# N-Methyl-2-pyridone-5-carboxamide

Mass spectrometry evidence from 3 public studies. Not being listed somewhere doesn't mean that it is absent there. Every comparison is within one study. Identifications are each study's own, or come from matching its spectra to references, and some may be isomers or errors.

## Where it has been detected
* liver (Mus musculus)	2 studies
* blood plasma (Homo sapiens)	1 study

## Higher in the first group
* septic shock vs ambulatory controls [plasma from adult humans]: 2× (n=19)

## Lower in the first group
* Nnmt knockout vs wild type, both sham-operated [liver of adult female BALB/c mice]: quantified only in WT sham (n=5)